# Secretogranin-3 (SCG3) in Sus scrofa

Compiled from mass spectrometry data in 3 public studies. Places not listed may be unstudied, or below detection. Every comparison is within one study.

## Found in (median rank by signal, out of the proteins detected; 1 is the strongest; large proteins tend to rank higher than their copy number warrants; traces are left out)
* cerebrospinal fluid | #58 of 740 (1 study)
* anterior pituitary cells | #2000 of 6400 (1 study)
* cerebral cortex | #1900 of 4600 (1 study)
* pituitary gland | #2300 of 6400 (1 study)
* caudate nucleus | #3100 of 5100 (1 study)